Title: Rattus norvegicus Oxysterol-binding protein-related protein 1 (Osbpl1a)

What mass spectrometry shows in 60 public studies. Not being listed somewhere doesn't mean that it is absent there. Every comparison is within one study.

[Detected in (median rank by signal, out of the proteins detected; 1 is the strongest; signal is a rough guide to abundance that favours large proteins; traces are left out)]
medial prefrontal cortex; #440 of 4500 (1 study)
frontal cortex; #790 of 5800 (2 studies, 490 to 1100)
lateral septum; #1000 of 3800 (1 study)
brain; #940 of 3000 (8 studies, middle half 900 to 1700)
cerebellar white matter; #1200 of 4900 (1 study)
neocortex; #1000 of 3300 (1 study)
spinal cord; #1300 of 5500 (4 studies, 420 to 3300)
trigeminal ganglion; #1300 of 4800 (1 study)
hippocampus; #1400 of 4600 (8 studies, middle half 1200 to 1800)
visual cortex; #1100 of 1900 (1 study)
kidney; #1800 of 5100 (5 studies, 1400 to 3000)
nucleus accumbens; #1900 of 5900 (2 studies, 980 to 2900)
right ventricle; #1900 of 5300 (1 study)
INS-1E cells; #2600 of 10000 (1 study)
medial amygdala; #1800 of 4500 (1 study)
left ventricle; #2000 of 5400 (1 study)
cerebral cortex; #1800 of 3900 (1 study)
cerebellum molecular layer; #2100 of 5100 (1 study)
skeletal muscle; #1800 of 3400 (1 study)
heart; #2100 of 4400 (7 studies, 1100 to 2600)
heart left ventricle; #1800 of 3300 (4 studies, 1800 to 2000)
heart ventricle; #1500 of 2100 (1 study)
lung; #2400 of 5100 (3 studies, 1900 to 2900)
cortical neurons; #2300 of 4700 (1 study)
submandibular gland; #2400 of 4700 (1 study)
PC12 cells; #2200 of 3900 (1 study)
liver; #2100 of 3300 (3 studies, 1500 to 2100)
cardiomyocytes; #2700 of 5500 (1 study)
right atrium; #2900 of 5700 (1 study)
prostate; #2400 of 3900 (1 study)
spermatids; #2500 of 4200 (1 study)
thymus; #2400 of 3800 (1 study)
spermatocytes; #2600 of 4300 (1 study)
neurointermediate lobe of pituitary; #3500 of 7400 (2 studies, 2800 to 4200)
kidney tubules; #3200 of 5900 (1 study)
left atrium; #3100 of 5600 (1 study)
testis; #3100 of 5600 (1 study)
NR8383 cells; #3300 of 6000 (1 study)
cultured neuronal cells; #4200 of 6300 (1 study)
glomerulus; #4200 of 6200 (1 study)

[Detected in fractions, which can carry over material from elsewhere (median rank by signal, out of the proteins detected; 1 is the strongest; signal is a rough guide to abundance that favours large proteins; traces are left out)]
prefrontal cortex, cytosol; #280 of 1200 (2 studies)
frontal cortex, synaptosomes; #760 of 6700 (1 study)
INS-1E cells, cytoplasm; #1400 of 6800 (1 study)

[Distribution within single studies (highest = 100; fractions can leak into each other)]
right ventricle 100, left ventricle 85, right atrium 42, left atrium 37
brain 100, kidney 30, heart 18, lung 16, down to testis 10
kidney 100, skeletal muscle 84, lung 56, testis 41
fractions of INS-1E cells: cytoplasm 100, whole 40, membranes 20, nucleus 10

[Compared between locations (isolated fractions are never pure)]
Rattus norvegicus INS-1E cells; cytoplasm vs total lysate: 1.9-fold higher (n=3)
Rattus norvegicus INS-1E cells; membrane fraction vs total lysate: 2.4-fold lower (n=3)
Rattus norvegicus INS-1E cells; nucleus vs total lysate: 4.3-fold lower (n=3)
Rattus norvegicus; kidney vs lung: 2-fold higher (n=8, technical repeats)
Rattus norvegicus; tubules vs glomeruli, after ex vivo perifusion: 2.8-fold higher (n=3)
heart tissue of rats; left atrium vs left ventricle: 2.3-fold lower (n=3)
Rattus norvegicus; liver vs brain: 7.8-fold lower (n=8, technical repeats)
Rattus norvegicus; lung vs kidney: 1.9-fold lower (n=4)
heart tissue of rats; right atrium vs right ventricle: 2.4-fold lower (n=3)
Rattus norvegicus; testis vs kidney: 2.3-fold lower (n=4)